Keratin, type I cytoskeletal 15 (KRT15) in Homo sapiens

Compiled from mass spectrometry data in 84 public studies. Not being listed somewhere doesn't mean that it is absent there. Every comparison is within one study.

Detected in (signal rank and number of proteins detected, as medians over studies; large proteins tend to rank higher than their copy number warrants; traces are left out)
• head and neck squamous cell carcinoma tumor | #7 of 9200 (1 study)
• organotypic epidermis | #30 of 6700 (1 study)
• esophageal epithelium | #39 of 2500 (1 study)
• sweat | #26 of 940 (1 study)
• esophagus | #50 of 2800 (6 studies, 11 to 650)
• gingiva | #36 of 1400 (1 study)
• N/TERT-1 keratinocytes | #93 of 6900 (1 study)
• skin organoid epidermis | #110 of 7100 (1 study)
• epidermis of skin equivalent | #87 of 3700 (1 study)
• epidermis | #50 of 1000 (5 studies, 14 to 110)
• epidermal keratinocytes | #120 of 2900 (3 studies, 17 to 310)
• skin | #92 of 1500 (12 studies, middle half 76 to 130)
• dermis | #110 of 1800 (2 studies, 88 to 130)
• melanoma | #200 of 6100 (2 studies, 190 to 200)
• HaCaT cells | #120 of 2000 (8 studies, middle half 47 to 270)
• oral squamous cell carcinoma | #200 of 4600 (1 study)
• HGEK-16 gingival keratinocytes (Homo sapiens with Aggregatibacter actinomycetemcomitans) | #180 of 3300 (1 study)
• A431/CCKBR cells | #210 of 3500 (1 study)
• HGEK-16 gingival keratinocytes (Homo sapiens with Aggregatibacter aphrophilus) | #210 of 3300 (1 study)
• HGEK-16 gingival keratinocytes | #220 of 3100 (1 study)
• HGEK-16 gingival keratinocytes (Homo sapiens with Aggregatibacter aphrophilus with Aggregatibacter actinomycetemcomitans) | #230 of 3300 (1 study)
• skin tumor | #240 of 3500 (2 studies, 73 to 410)
• saliva | #140 of 890 (4 studies, 120 to 450)
• SiHa cells | #210 of 1400 (1 study)
• inner foreskin | #140 of 580 (1 study)
• outer foreskin | #150 of 600 (1 study)
• HSC-6 cells | #340 of 3200 (1 study)
• tonsil | #410 of 3600 (2 studies, 230 to 580)
• seminal vesicle | #290 of 1800 (1 study)
• skin dermal-epidermal junction | #240 of 920 (1 study)
• oral squamous cell carcinoma tissue | #350 of 1700 (1 study)
• sputum | #380 of 1900 (2 studies, 320 to 440)
• OKF6/TERT1 cells | #570 of 4100 (1 study)
• cervix | #200 of 460 (1 study)
• stratum corneum | #560 of 3500 (1 study)
• appendix | #460 of 2000 (1 study)
• SCC-25 cells | #670 of 3300 (1 study)
• keratinocytes | #870 of 4100 (6 studies, 150 to 2000)
• thyroid | #680 of 2200 (1 study)
• saliva (microbial community with Homo sapiens) | #540 of 1200 (2 studies, 160 to 920)
• melanoma tumor | #790 of 2700 (1 study)
• prostate | #810 of 2500 (1 study)
• gingival crevicular fluid (Homo sapiens with microbial community) | #820 of 2500 (1 study)
• dental plaque (microbial community with Homo sapiens) | #840 of 2500 (1 study)
• endometrium | #1100 of 4000 (1 study)
• anus | #1100 of 2600 (1 study)
• SCC13 cells | #1400 of 4400 (1 study)
• placenta | #1100 of 2500 (1 study)
• lung tumor | #1900 of 3500 (1 study)
• N/TERT keratinocytes | #2400 of 4700 (1 study)
• A431 cells | #2800 of 6200 (2 studies, 2700 to 2800)
• adrenal gland | #2400 of 3600 (1 study)
• SCaBER cells | #3200 of 5400 (1 study)

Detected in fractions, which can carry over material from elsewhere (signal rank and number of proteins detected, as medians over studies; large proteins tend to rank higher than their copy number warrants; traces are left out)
• skin, soluble ECM extract | #38 of 700 (1 study)
• keratinocytes, integrin adhesion complexes | #120 of 1500 (1 study)
• HaCaT cells, culture medium | #180 of 1300 (1 study)
• keratinocytes, culture medium | #340 of 1200 (1 study)
• skin, amyloid fibril extract | #560 of 1900 (1 study)

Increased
• human A431 epidermoid carcinoma cells; gefitinib (48 h) vs untreated, both with control siRNA: 1.4x (n=3)
• primary normal human epidermal keratinocytes (NHEK) expanded in culture; UVA irradiation (7 days) vs unirradiated: 1.5x (n=3)
• human HaCaT keratinocyte cell line; conditioned medium from UVA-irradiated NHEK vs from non-irradiated NHEK: 1.9x (n=7)
• human HaCaT keratinocyte cells transduced with lentiviral shRNA; filaggrin shRNA knockdown vs scrambled shRNA control: 2.8x (n=4)
• culture medium of human HaCaT keratinocytes; V8 protease (24 h) vs vehicle control: 1.6x (n=5)
• immortalized human gingival keratinocyte HGEK-16 cells; HK83 Δtle5 Δglh vs wild-type HK83, both with A. actinomycetemcomitans JP2: 1.6x (n=6)
• human induced pluripotent stem cells differentiated into keratinocytes in culture; day 17 of differentiation vs day 0: 5.6x (n=5)
• human induced pluripotent stem cells differentiated into keratinocytes in culture; passage 0 vs day 17 of differentiation: 2.8x (n=5)
• skin tape strips from adults with moderate-to-severe atopic dermatitis, abrocitinib arm; abrocitinib 4 weeks vs before treatment, lesional skin: 1.7x (n=11)

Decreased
• esophageal biopsies from humans; Barrett's esophagus vs normal esophagus: 60x (n=5)
• human HaCaT keratinocyte cell line; UVA irradiation (24 h) vs unirradiated: 1.6x (n=5)
• laser-microdissected inner epidermis (excluding stratum corneum) of human skin biopsies; lesional vs non-lesional skin of psoriasis patients: 2.5x (n=8)
• laser-microdissected inner epidermis (excluding stratum corneum) of human skin biopsies; lesional psoriasis skin vs healthy control skin: 2.5x (n=8)
• formalin-fixed paraffin-embedded non-small cell lung cancer tissue; lung adenocarcinoma vs squamous cell carcinoma: 16x (n=14)
• human N/TERT keratinocytes grown on fibronectin-coated dishes for 96 h; HPV8 E7 expression vs empty vector: quantified only in Empty vector (n=6)
• stimulated whole saliva pooled from healthy adult volunteers; 0.22 um filtration vs non-processed: quantified only in Non-processed (n=3)
• skin biopsies of human volunteers and psoriasis patients; psoriatic lesional skin vs healthy skin: 4.9x (n=5)
• skin biopsies of human volunteers and psoriasis patients; lesional vs normally looking skin of psoriasis patients: 4x (n=5)

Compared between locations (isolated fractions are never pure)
• Homo sapiens; cultured fibroblasts vs cultured keratinocytes: quantified only in keratinocytes (n=5)
• Homo sapiens; SCC-25 cells vs HSC-6 cells: 1.8x lower (n=3)